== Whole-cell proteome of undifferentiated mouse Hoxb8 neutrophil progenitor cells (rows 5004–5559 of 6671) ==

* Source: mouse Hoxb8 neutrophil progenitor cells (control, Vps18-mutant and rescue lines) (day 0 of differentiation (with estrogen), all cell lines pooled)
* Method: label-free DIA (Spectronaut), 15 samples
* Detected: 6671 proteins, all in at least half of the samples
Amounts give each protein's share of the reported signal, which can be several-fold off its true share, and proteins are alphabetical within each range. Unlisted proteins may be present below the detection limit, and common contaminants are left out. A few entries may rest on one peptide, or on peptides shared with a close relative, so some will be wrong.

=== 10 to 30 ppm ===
gene,protein
Aars2,"Alanine--tRNA ligase, mitochondrial"
Aftph,Aftiphilin
Agpat5,1-acyl-sn-glycerol-3-phosphate acyltransferase epsilon
Aifm2,Ferroptosis suppressor protein 1
Alg11,"GDP-Man:Man(3)GlcNAc(2)-PP-Dol alpha-1,2-mannosyltransferase"
Alg3,"Dol-P-Man:Man(5)GlcNAc(2)-PP-Dol alpha-1,3-mannosyltransferase"
Alkbh3,Alpha-ketoglutarate-dependent dioxygenase alkB homolog 3
Angptl2,Angiopoietin-related protein 2
Ankib1,Ankyrin repeat and IBR domain-containing protein 1
Ankrd10,Ankyrin repeat domain-containing protein 10
Ankrd52,Serine/threonine-protein phosphatase 6 regulatory ankyrin repeat subunit C
Ano6,Anoctamin-6
Antkmt,Adenine nucleotide translocase lysine N-methyltransferase
Aplf,Aprataxin and PNK-like factor
Arfgap1,ADP-ribosylation factor GTPase-activating protein 1
Arhgap10,Rho GTPase-activating protein 10
Arhgap27,Rho GTPase-activating protein 27
Arl10,ADP-ribosylation factor-like protein 10
Atm,Serine-protein kinase ATM
Auh,"Methylglutaconyl-CoA hydratase, mitochondrial"
Azi2,5-azacytidine-induced protein 2
B4galt7,"Beta-1,4-galactosyltransferase 7"
B4gat1,"Beta-1,4-glucuronyltransferase 1"
Bag5,BAG family molecular chaperone regulator 5
Bcl2,Apoptosis regulator Bcl-2
Bcor,BCL-6 corepressor
Bloc1s5,Biogenesis of lysosome-related organelles complex 1 subunit 5
Bptf,Bromodomain PHD finger transcription factor
Brat1,Integrator complex assembly factor BRAT1
Brox,BRO1 domain-containing protein BROX
Brwd3,Bromodomain and WD repeat-containing protein 3
Bub1b,Mitotic checkpoint serine/threonine-protein kinase BUB1 beta
Caap1,Caspase activity and apoptosis inhibitor 1
Cabin1,"Calcineurin binding protein 1, isoform CRA_a"
Cant1,Soluble calcium-activated nucleotidase 1
Ccdc117,Coiled-coil domain-containing protein 117
Ccdc51,Mitochondrial potassium channel
Ccdc61,Centrosomal protein CCDC61
Ccr1,C-C chemokine receptor type 1
Cd244,Natural killer cell receptor 2B4
Cd93,Complement component C1q receptor
Cemip2,Cell surface hyaluronidase
Cenpo,Centromere protein O
Cfap36,Cilia- and flagella-associated protein 36
Chd9,Chromodomain-helicase-DNA-binding protein 9
Cldnd1,Claudin domain-containing protein 1
Clybl,"Citramalyl-CoA lyase, mitochondrial"
Cmas,Cytidine monophospho-N-acetylneuraminic acid synthetase
Cmtr2,Cap-specific mRNA (nucleoside-2'-O-)-methyltransferase 2
Commd10,COMM domain-containing protein 10
Commd7,COMM domain-containing protein 7
Coq3,"Ubiquinone biosynthesis O-methyltransferase, mitochondrial"
Coq6,"Ubiquinone biosynthesis monooxygenase COQ6, mitochondrial"
Ctsl,Procathepsin L
Dcp2,m7GpppN-mRNA hydrolase
Dctn4,Dynactin subunit 4
Dhx35,DEAH (Asp-Glu-Ala-His) box polypeptide 35
Dtx3l,E3 ubiquitin-protein ligase DTX3L
Dus1l,tRNA-dihydrouridine(16/17) synthase [NAD(P)(+)]-like
Eef1akmt2,EEF1A lysine methyltransferase 2
Elmo2,Engulfment and cell motility protein 2
Faim,Fas apoptotic inhibitory molecule 1
Fars2,"Phenylalanine--tRNA ligase, mitochondrial"
Fastkd5,"FAST kinase domain-containing protein 5, mitochondrial"
Fbxl19,F-box/LRR-repeat protein 19
Fbxo11,F-box only protein 11
Fbxo28,F-box only protein 28
Fcf1,rRNA-processing protein FCF1 homolog
Fcho1,F-BAR domain only protein 1
Fnta,Protein farnesyltransferase/geranylgeranyltransferase type-1 subunit alpha
Focad,Focadhesin
Fuca1,Tissue alpha-L-fucosidase
Gab2,GRB2-associated-binding protein 2
Gamt,Guanidinoacetate N-methyltransferase
Gcc1,GRIP and coiled-coil domain-containing protein 1
Gimap9,GTPase IMAP family member 9
Gle1,mRNA export factor GLE1
Gnl3l,Guanine nucleotide-binding protein-like 3-like protein
Golga4,Golgin subfamily A member 4
Golph3l,Golgi phosphoprotein 3-like
Gon4l,GON-4-like protein
Gpatch1,G patch domain-containing protein 1
Gpbp1,Vasculin
Gpt2,Alanine aminotransferase 2
Gtf2h1,General transcription factor IIH subunit 1
Gtf2h2,General transcription factor IIH subunit 2
Gtpbp8,GTP-binding protein 8
H2-M3,"Histocompatibility 2, M region locus 3"
H2ac20/Hist2h2aa1,Histone H2A type 2-C
H2bc26/H2bu2,Histone H2B type 3-B
Haao,"3-hydroxyanthranilate 3,4-dioxygenase"
Hacl1,2-hydroxyacyl-CoA lyase 1
Haus3,HAUS augmin-like complex subunit 3
Haus6,"HAUS augmin-like complex, subunit 6"
Haus7,HAUS augmin-like complex subunit 7
Helz2,3'-5' exoribonuclease HELZ2
Hoxb8,Homeobox protein Hox-B8
Hsd17b7,3-keto-steroid reductase/17-beta-hydroxysteroid dehydrogenase 7
Hycc1,Hyccin
Ifrd1,Interferon-related developmental regulator 1
Igll1,Immunoglobulin lambda-like polypeptide 1
Igsf8,Immunoglobulin superfamily member 8
Ikbip,Inhibitor of nuclear factor kappa-B kinase-interacting protein
Ikbkg,NF-kappa-B essential modulator
Il2rg,Cytokine receptor common subunit gamma
Ilvbl,2-hydroxyacyl-CoA lyase 2
Ing2,Inhibitor of growth protein 2
Itgam,Integrin alpha-M
Itgb1bp1,Integrin beta-1-binding protein 1
Itpr3,"Inositol 1,4,5-trisphosphate-gated calcium channel ITPR3"
Itprid2,Protein ITPRID2
Itsn1,Intersectin-1
Jarid2,Protein Jumonji
Kdm4a,Lysine-specific demethylase 4A
Kif13a,Kinesin-like protein KIF13A
Kif21b,Kinesin-like protein KIF21B
Klf13,Krueppel-like factor 13
Klhdc10,Kelch domain-containing protein 10
Kmt2b,Histone-lysine N-methyltransferase 2B
Kmt2d,Histone-lysine N-methyltransferase 2D
Knl1,Outer kinetochore KNL1 complex subunit KNL1
Lbh,Protein LBH
Lcp2,Lymphocyte cytosolic protein 2
Lgals4,Galectin-4
Lgals8,Galectin-8
Lin54,Protein lin-54 homolog
Lpcat4,Lysophospholipid acyltransferase LPCAT4
Lrrc41,Leucine-rich repeat-containing protein 41
Lrrc8d,Volume-regulated anion channel subunit LRRC8D
Ltb4r,Leukotriene B4 receptor 1
Lyrm4,LYR motif-containing protein 4
Macf1,Microtubule-actin cross-linking factor 1
Maf1,Repressor of RNA polymerase III transcription MAF1 homolog
Magi3,"Membrane-associated guanylate kinase, WW and PDZ domain-containing protein 3"
Man1a2,"Mannosyl-oligosaccharide 1,2-alpha-mannosidase IB"
Man1c1,"alpha-1,2-Mannosidase"
Map1lc3a,Microtubule-associated protein 1 light chain 3 alpha
Map7d1,MAP7 domain-containing protein 1
Mark3,MAP/microtubule affinity-regulating kinase 3
Mcrs1,Microspherule protein 1
Med24,Mediator of RNA polymerase II transcription subunit 24
Med4,Mediator of RNA polymerase II transcription subunit 4
Mettl6,tRNA N(3)-cytidine methyltransferase METTL6
Mindy1,Ubiquitin carboxyl-terminal hydrolase MINDY-1
Mllt3,Protein AF-9
Mmp9,Matrix metalloproteinase-9
Mon1b,Vacuolar fusion protein MON1 homolog B
Msrb2,"Methionine-R-sulfoxide reductase B2, mitochondrial"
Mul1,Mitochondrial ubiquitin ligase activator of NFKB 1
Mvk,Mevalonate kinase
N4bp2,NEDD4-binding protein 2
Nfxl1,"Nuclear transcription factor, X-box-binding-like 1"
Ngp,Neutrophilic granule protein
Nr2c2,Nuclear receptor subfamily 2 group C member 2
Ogfrl1,Opioid growth factor receptor-like protein 1
Olr1,Oxidized low-density lipoprotein receptor 1
Orc1,Origin recognition complex subunit 1
Osbpl2,Oxysterol-binding protein-related protein 2
Otud7b,OTU domain-containing protein 7B
Paat,ATPase PAAT
Pank3,Pantothenate kinase 3
Papolg,Poly(A) polymerase gamma
Parp16,Protein mono-ADP-ribosyltransferase PARP16
Pdgfrb,Platelet-derived growth factor receptor beta
Pecam1,Platelet endothelial cell adhesion molecule
Pgm2l1,"Glucose 1,6-bisphosphate synthase"
Phaf1,Phagosome assembly factor 1
Phc2,Polyhomeotic-like protein 2
Pi4kb,Phosphatidylinositol 4-kinase beta
Pias4,E3 SUMO-protein ligase PIAS4
Pik3c2a,Phosphatidylinositol 4-phosphate 3-kinase C2 domain-containing subunit alpha
Pilrb,Paired immunoglobulin-like type 2 receptor beta
Pip5k1a,Phosphatidylinositol 4-phosphate 5-kinase type-1 alpha
Pithd1,PITH domain-containing protein 1
Pkn2,Serine/threonine-protein kinase N2
Plch1,"1-phosphatidylinositol 4,5-bisphosphate phosphodiesterase eta-1"
Plekhg2,Pleckstrin homology domain-containing family G member 2
Polr1f,DNA-directed RNA polymerase I subunit RPA43
Ppfia1,Ppfia1 protein
Ppm1d,Protein phosphatase 1D
Ppp1r14c,Protein phosphatase 1 regulatory subunit 14C
Ppp2r2d,Serine/threonine-protein phosphatase 2A 55 kDa regulatory subunit B delta isoform
Prc1,Protein regulator of cytokinesis 1
Prkci,Protein kinase C iota type
Prpf39,Pre-mRNA-processing factor 39
Ptprcap,Protein tyrosine phosphatase receptor type C-associated protein
Pusl1,tRNA pseudouridine synthase-like 1
Q8C708,Transmembrane protein C16orf54 homolog
Q8WUR0,Protein C19orf12 homolog
Rab38,Ras-related protein Rab-38
Rabgef1,Rab5 GDP/GTP exchange factor
Rad51,DNA repair protein RAD51 homolog 1
Rad54l,DNA repair and recombination protein RAD54-like
Rad54l2,Helicase ARIP4
Ralgapa1,Ral GTPase-activating protein subunit alpha-1
Ranbp6,Ran-binding protein 6
Rbm43,RNA-binding protein 43
Rdh12,Retinol dehydrogenase 12
Relch,RAB11-binding protein RELCH
Rfxap,Regulatory factor X-associated protein
Rgl2,Ral guanine nucleotide dissociation stimulator-like 2
Riok2,Serine/threonine-protein kinase RIO2
Rmnd5a,E3 ubiquitin-protein ligase RMND5A
Rnf216,E3 ubiquitin-protein ligase RNF216
Rnf220,E3 ubiquitin-protein ligase Rnf220
Rpain,RPA-interacting protein
Sass6,Spindle assembly abnormal protein 6 homolog
Scnm1,Sodium channel modifier 1
Scpep1,Retinoid-inducible serine carboxypeptidase
Sema4a,Semaphorin-4A
Senp1,Sentrin-specific protease 1
Serinc3,Serine incorporator 3
Setd1a,Histone-lysine N-methyltransferase SETD1A
Setd2,Histone-lysine N-methyltransferase SETD2
Shprh,E3 ubiquitin-protein ligase SHPRH
Sinhcaf,SIN3-HDAC complex-associated factor
Slc25a15,Mitochondrial ornithine transporter 1
Slc30a5,Proton-coupled zinc antiporter SLC30A5
Slc30a9,"Proton-coupled zinc antiporter SLC30A9, mitochondrial"
Slc35a1,CMP-sialic acid transporter
Slc39a10,Zinc transporter ZIP10
Slc4a7,Sodium bicarbonate cotransporter 3
Slmap,Sarcolemmal membrane-associated protein
Smad4,Mothers against decapentaplegic homolog 4
Smap1,Stromal membrane-associated protein 1
Smc5,Structural maintenance of chromosomes protein 5
Smg1,Serine/threonine-protein kinase SMG1
Smg6,Telomerase-binding protein EST1A
Smim15,Small integral membrane protein 15
Smtn,Smoothelin
Smyd3,Histone-lysine N-methyltransferase SMYD3
Snip1,Smad nuclear-interacting protein 1
Snx8,Sorting nexin-8
Spc25,Kinetochore protein Spc25
Spin1,Spindlin-1
St6galnac4,"Alpha-N-acetyl-neuraminyl-2,3-beta-galactosyl-1,3-N-acetyl-galactosaminide alpha-2,6-sialyltransferase"
St7,Suppressor of tumorigenicity 7 protein
Stk17b,Serine/threonine-protein kinase 17B
Stxbp3,Syntaxin-binding protein 3
Suds3,Sin3 histone deacetylase corepressor complex component SDS3
Sun1,SUN domain-containing protein 1
Surf2,Surfeit locus protein 2
Synrg,Synergin gamma
Tada3,Transcriptional adapter 3
Taf11,Transcription initiation factor TFIID subunit 11
Tcf12,Transcription factor 12
Thap11,THAP domain-containing protein 11
Timmdc1,"Complex I assembly factor TIMMDC1, mitochondrial"
Tmem120a,Transmembrane protein 120A
Tmem131,Transmembrane protein 131
Tmem192,Transmembrane protein 192
Tmem40,Transmembrane protein 40
Tmem41b,Transmembrane protein 41B
Tmtc3,Protein O-mannosyl-transferase TMTC3
Tnfrsf1a,Tumor necrosis factor receptor superfamily member 1A
Tnrc6a,Trinucleotide repeat-containing gene 6A protein
Traf3ip3,TRAF3-interacting JNK-activating modulator
Trappc10,Trafficking protein particle complex subunit 10
Trim12c,Tripartite motif-containing 12C
Trim16,Tripartite motif-containing protein 16
Trim44,Tripartite motif-containing 44
Ttc13,Tetratricopeptide repeat domain 13
Ttc33,Tetratricopeptide repeat protein 33
Ttc5,Tetratricopeptide repeat protein 5
Ttc7a,Tetratricopeptide repeat protein 7A
Tusc1,Tumor suppressor candidate gene 1 protein homolog
Tusc3,Dolichyl-diphosphooligosaccharide--protein glycosyltransferase subunit TUSC3
Tut7,Terminal uridylyltransferase 7
Txndc11,Thioredoxin domain-containing protein 11
Ubap1,Ubiquitin-associated protein 1
Ubash3b,Ubiquitin-associated and SH3 domain-containing protein B
Ubn2,Ubinuclein-2
Uckl1,Uridine-cytidine kinase-like 1
Uhrf2,E3 ubiquitin-protein ligase UHRF2
Ulk3,Serine/threonine-protein kinase ULK3
Usp28,Ubiquitin carboxyl-terminal hydrolase 28
Vwa8,von Willebrand factor A domain-containing protein 8
Wdr62,WD repeat-containing protein 62
Wdr73,Integrator complex assembly factor WDR73
Wdr83,WD repeat domain-containing protein 83
Wdr90,WD repeat-containing protein 90
Wls,Protein wntless homolog
Wrnip1,ATPase WRNIP1
Wwp2,NEDD4-like E3 ubiquitin-protein ligase WWP2
Xpnpep3,Xaa-Pro aminopeptidase 3
Yipf4,Protein YIPF4
Ypel5,Protein yippee-like 5
Zbtb2,Zinc finger and BTB domain-containing 2
Zfp217,Zinc finger protein 217
Zfp362,Zinc finger protein 362
Zfp384,Zinc finger protein 384
Zfyve27,Protrudin
Zmynd19,Zinc finger MYND domain-containing protein 19
Znf263,Zinc finger protein 263
Znf592,Zinc finger protein 592
Znf608,Zinc finger protein 608
Znf687,Zinc finger protein 687

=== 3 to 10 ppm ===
symbol,protein
2310022A10Rik,RIKEN cDNA 2310022A10 gene
Abca7,ATP-binding cassette sub-family A member 7
Abhd5,1-acylglycerol-3-phosphate O-acyltransferase ABHD5
Acbd5,Acyl-CoA-binding domain-containing protein 5
Adgre1,Adhesion G protein-coupled receptor E1
Ak4,"Adenylate kinase 4, mitochondrial"
Alg6,"Dolichyl pyrophosphate Man9GlcNAc2 alpha-1,3-glucosyltransferase"
Alkbh1,Nucleic acid dioxygenase ALKBH1
Alkbh8,tRNA (carboxymethyluridine(34)-5-O)-methyltransferase ALKBH8
Ammecr1l,AMMECR1-like protein
Anapc13,Anaphase-promoting complex subunit 13
Apobec1,C->U-editing enzyme APOBEC-1
Arfip2,Arfaptin-2
Arih2,E3 ubiquitin-protein ligase ARIH2
Ark2n,Protein ARK2N
Armc6,Armadillo repeat-containing protein 6
Atf6b,Cyclic AMP-dependent transcription factor ATF-6 beta
Atf7,Cyclic AMP-dependent transcription factor ATF-7
Bard1,BRCA1-associated RING domain protein 1
Baz2b,Bromodomain adjacent to zinc finger domain protein 2B
Bicra,BRD4-interacting chromatin-remodeling complex-associated protein
Bloc1s1,Biogenesis of lysosome-related organelles complex 1 subunit 1
Bnip3,BCL2/adenovirus E1B 19 kDa protein-interacting protein 3
Borcs7,BLOC-1-related complex subunit 7
Braf,Serine/threonine-protein kinase B-raf
Cactin,Splicing factor Cactin
Calcoco1,Calcium-binding and coiled-coil domain-containing protein 1
Casp6,Caspase-6
Cbfa2t2,Protein CBFA2T2
Ccdc134,Coiled-coil domain-containing protein 134
Cd1d1,Antigen-presenting glycoprotein CD1d1
Cdca2,Cell division cycle-associated protein 2
Cdca8,Borealin
Cenpc,Centromere protein C
Cenpq,Centromere protein Q
Cenpt,Centromere protein T
Cenpx,Centromere protein X
Cep128,Centrosomal protein of 128 kDa
Cep78,Centrosomal protein of 78 kDa
Chd7,Chromodomain-helicase-DNA-binding protein 7
Chsy1,Chondroitin sulfate synthase 1
Ckap2,Cytoskeleton-associated protein 2
Cmip,C-Maf-inducing protein
Cnnm3,Metal transporter CNNM3
Coa8,Cytochrome c oxidase assembly factor 8
Commd6,COMM domain-containing protein 6
Cox18,"Cytochrome c oxidase assembly protein COX18, mitochondrial"
Csf2rb,Cytokine receptor common subunit beta
Ctla2a,Protein CTLA-2-alpha
Dab2ip,Disabled homolog 2-interacting protein
Dcun1d2,DCN1-like protein 2
Dcxr,L-xylulose reductase
Dda1,DET1- and DDB1-associated protein 1
Ddhd2,Triacylglycerol hydrolase DDHD2
Ddx28,Probable ATP-dependent RNA helicase DDX28
Dhx34,Probable ATP-dependent RNA helicase DHX34
Dipk2a,Divergent protein kinase domain 2A
Dnttip1,Deoxynucleotidyltransferase terminal-interacting protein 1
Dpp7,Dipeptidyl peptidase 2
Dpp8,Dipeptidyl peptidase 8
Dusp11,RNA/RNP complex-1-interacting phosphatase
Dusp3,Dual specificity protein phosphatase 3
Ebpl,Emopamil-binding protein-like
Edem2,ER degradation-enhancing alpha-mannosidase-like protein 2
Ehd3,EH domain-containing protein 3
Elp6,Elongator complex protein 6
Entpd6,Ectonucleoside triphosphate diphosphohydrolase 6
Ercc4,DNA repair endonuclease XPF
Erf,ETS domain-containing transcription factor ERF
Ergic2,Endoplasmic reticulum-Golgi intermediate compartment protein 2
Ern1,Serine/threonine-protein kinase/endoribonuclease IRE1
Fam118b,Protein FAM118B
Fam20b,Glycosaminoglycan xylosylkinase
Fam76b,Protein FAM76B
Fbxo45,F-box/SPRY domain-containing protein 1
Fcsk,L-fucose kinase
Flvcr1,Choline/ethanolamine transporter FLVCR1
Fndc3a,Fibronectin type-III domain-containing protein 3A
Fuca2,Plasma alpha-L-fucosidase
Fxyd5,FXYD domain-containing ion transport regulator 5
Gabpb2,GA-binding protein subunit beta-2
Gas7,Growth arrest-specific protein 7
Gatm,"Glycine amidinotransferase, mitochondrial"
Gdpgp1,GDP-D-glucose phosphorylase 1
Ggct,Gamma-glutamylcyclotransferase
Gid4,Glucose-induced degradation protein 4 homolog
Glipr2,Golgi-associated plant pathogenesis-related protein 1
Glrx5,"Glutaredoxin-related protein 5, mitochondrial"
Gmeb2,Glucocorticoid modulatory element-binding protein 2
Gpam,"Glycerol-3-phosphate acyltransferase 1, mitochondrial"
Grcc10,Protein C10
Herc2,E3 ubiquitin-protein ligase HERC2
Hmg20b,SWI/SNF-related matrix-associated actin-dependent regulator of chromatin subfamily E member 1-related
Hsd3b7,3 beta-hydroxysteroid dehydrogenase type 7
Hvcn1,Voltage-gated hydrogen channel 1
Inhca,Inhibitor of carbonic anhydrase
Inip,SOSS complex subunit C
Ipo13,Importin-13
Irf2bpl,Probable E3 ubiquitin-protein ligase IRF2BPL
Itfg1,T-cell immunomodulatory protein
Kansl2,KAT8 regulatory NSL complex subunit 2
Kat5,Histone acetyltransferase KAT5
Kdelr1,ER lumen protein-retaining receptor 1
Kyat1,Kynurenine--oxoglutarate transaminase 1
Lcat,Phosphatidylcholine-sterol acyltransferase
Limk1,LIM domain kinase 1
Llgl1,Lethal(2) giant larvae protein homolog 1
Lyrm2,LYR motif-containing protein 2
Lyrm7,Complex III assembly factor LYRM7
Map2k7,Dual specificity mitogen-activated protein kinase kinase 7
Map3k4,Mitogen-activated protein kinase kinase kinase 4
Map3k7,Mitogen-activated protein kinase kinase kinase 7
Marchf6,E3 ubiquitin-protein ligase MARCHF6
Med6,Mediator of RNA polymerase II transcription subunit 6
Mettl15,12S rRNA N(4)-cytidine methyltransferase METTL15
Mfap3,Microfibril-associated glycoprotein 3
Mfge8,Lactadherin
Mgrn1,E3 ubiquitin-protein ligase MGRN1
Micu2,"Calcium uptake protein 2, mitochondrial"
Mob3a,MOB kinase activator 3A
Mospd3,Motile sperm domain-containing protein 3
Mroh1,Maestro heat-like repeat-containing protein family member 1
Mrtfb,Myocardin-related transcription factor B
Mycbp2,E3 ubiquitin-protein ligase MYCBP2
Naa80,N-alpha-acetyltransferase 80
Nadk,NAD kinase
Natd1,Protein NATD1
Ncaph2,Condensin-2 complex subunit H2
Ncor2,Nuclear receptor corepressor 2
Nde1,Nuclear distribution protein nudE homolog 1
Ndor1,NADPH-dependent diflavin oxidoreductase 1
Nepro,Nucleolus and neural progenitor protein
Nfatc2ip,NFATC2-interacting protein
Nfyb,Nuclear transcription factor Y subunit beta
Nhlrc3,NHL repeat-containing protein 3
Nme6,Nucleoside diphosphate kinase 6
Nmnat1,Nicotinamide/nicotinic acid mononucleotide adenylyltransferase 1
Npl,N-acetylneuraminate lyase
Nr3c1,Glucocorticoid receptor
Nrp1,Neuropilin-1
Nsrp1,Nuclear speckle splicing regulatory protein 1
Odf2,Outer dense fiber protein 2
Optn,Optineurin
Pan2,PAN2-PAN3 deadenylation complex catalytic subunit Pan2
Pank2,Pantothenate kinase 2
Pars2,"Probable proline--tRNA ligase, mitochondrial"
Patz1,POZ (BTB) and AT hook-containing zinc finger 1
Pdp1,"[Pyruvate dehydrogenase [acetyl-transferring]]-phosphatase 1, mitochondrial"
Pex13,Peroxisomal membrane protein PEX13
Phactr2,Phosphatase and actin regulator
Phf12,PHD finger protein 12
Phkg2,"Phosphorylase b kinase gamma catalytic chain, liver/testis isoform"
Pi4k2a,Phosphatidylinositol 4-kinase type 2-alpha
Pign,GPI ethanolamine phosphate transferase 1
Pik3cb,"Phosphatidylinositol 4,5-bisphosphate 3-kinase catalytic subunit beta isoform"
Plppr3,Phospholipid phosphatase-related protein type 3
Pms2,Mismatch repair endonuclease PMS2
Pnkd,Probable thioesterase PNKD
Pold4,DNA polymerase delta subunit 4
Pole,DNA polymerase epsilon catalytic subunit A
Polr3g,DNA-directed RNA polymerase III subunit RPC7
Pomt1,Protein O-mannosyl-transferase 1
Pon3,Serum paraoxonase/lactonase 3
Postn,Periostin
Pptc7,Protein phosphatase PTC7 homolog
Pram1,PML-RARA-regulated adapter molecule 1
Prkdc,DNA-dependent protein kinase catalytic subunit
Proser1,Proline and serine-rich protein 1
Psmc3ip,Homologous-pairing protein 2 homolog
Pus3,tRNA pseudouridine(38/39) synthase
Q91WD4,UPF0415 protein C7orf25 homolog
Q922M7,Ashwin
Q9CRC3,UPF0235 protein C15orf40 homolog
Rabep1,Rab GTPase-binding effector protein 1
Raet1e,Retinoic acid early-inducible protein 1-epsilon
Rai14,Ankycorbin
Rb1cc1,RB1-inducible coiled-coil protein 1
Rbm33,RNA-binding protein 33
Rbm45,RNA-binding protein 45
Recql5,ATP-dependent DNA helicase Q5
Rgs14,Regulator of G-protein signaling 14
Rint1,RAD50-interacting protein 1
Rnaseh1,Ribonuclease H1
Rnf170,E3 ubiquitin-protein ligase RNF170
Rps6kb2,Ribosomal protein S6 kinase beta-2
Rras,Ras-related protein R-Ras
Rreb1,Ras-responsive element-binding protein 1
Rtel1,Regulator of telomere elongation helicase 1
Rufy2,RUN and FYVE domain-containing protein 2
Runx1,Runt-related transcription factor 1
Scap,Sterol regulatory element-binding protein cleavage-activating protein
Sec24a,Protein transport protein Sec24A
Septin8,Septin-8
Serf1,Small EDRK-rich factor 1
Sfswap,"Splicing factor, suppressor of white-apricot homolog"
Sharpin,Sharpin
Siva1,Apoptosis regulatory protein Siva
Slc35f6,Solute carrier family 35 member F6
Slc36a1,Proton-coupled amino acid transporter 1
Slc9a1,Sodium/hydrogen exchanger 1
Slc9a6,Sodium/hydrogen exchanger 6
Smim12,Small integral membrane protein 12
Smug1,Single-strand selective monofunctional uracil DNA glycosylase
Snrnp35,U11/U12 small nuclear ribonucleoprotein 35 kDa protein
Sorl1,Sortilin-related receptor
Sos1,Son of sevenless homolog 1
Specc1l,Cytospin-A
Spns1,Protein spinster homolog 1
Spp2,Secreted phosphoprotein 24
Spryd4,SPRY domain-containing protein 4
Spryd7,SPRY domain-containing protein 7
Srd5a3,Polyprenal reductase
Stard4,StAR-related lipid transfer protein 4
Stfa2,Stefin-2
Stk3,Serine/threonine-protein kinase 3
Strada,STE20-related kinase adapter protein alpha
Stx17,Syntaxin-17
Tbc1d1,TBC1 domain family member 1
Tceanc2,Transcription elongation factor A N-terminal and central domain-containing protein 2
Tex2,Testis-expressed protein 2
Tfpt,TCF3 fusion partner homolog
Tle6,Transducin-like enhancer protein 6
Tmco6,Transmembrane and coiled-coil domain-containing protein 6
Tmem126b,"Complex I assembly factor TMEM126B, mitochondrial"
Tmem179b,Transmembrane protein 179B
Tmem222,Transmembrane protein 222
Tmem230,Transmembrane protein 230
Traf7,E3 ubiquitin-protein ligase TRAF7
Trappc2l,Trafficking protein particle complex subunit 2-like protein
Trem3,Triggering receptor expressed on myeloid cells 3
Trub2,"Pseudouridylate synthase TRUB2, mitochondrial"
Txnip,Thioredoxin-interacting protein
Uap1,UDP-N-acetylhexosamine pyrophosphorylase
Ubn1,Ubinuclein-1
Ubp1,Upstream-binding protein 1
Ubxn2b,UBX domain-containing protein 2B
Ufsp1,Ufm1-specific protease 1
Uqcc3,Ubiquinol-cytochrome-c reductase complex assembly factor 3
Urb2,URB2 ribosome biogenesis 2 homolog (S. cerevisiae)
Use1,Vesicle transport protein USE1
Usp46/Usp12,Ubiquitin carboxyl-terminal hydrolase 46
Vhl,von Hippel-Lindau disease tumor suppressor
Vps45,Vacuolar protein sorting-associated protein 45
Vrk2,Serine/threonine-protein kinase VRK2
Wdfy2,WD repeat and FYVE domain-containing protein 2
Wdr7,WD repeat-containing protein 7
Wdr81,WD repeat-containing protein 81
Wdr91,WD repeat-containing protein 91
Xrcc5,X-ray repair cross-complementing protein 5
Zbtb7a,Zinc finger and BTB domain-containing protein 7A
Zfp512b,Zinc finger protein 512B
Zfp595,Zfp595 protein
Zfpm1,Zinc finger protein ZFPM1
Zmiz2,Zinc finger MIZ domain-containing protein 2
Znf281,Zinc finger protein 281
Znf318,Zinc finger protein 318
Znf598,E3 ubiquitin-protein ligase ZNF598
Zscan21,Zinc finger and SCAN domain-containing protein 21
Zyg11b,Protein zyg-11 homolog B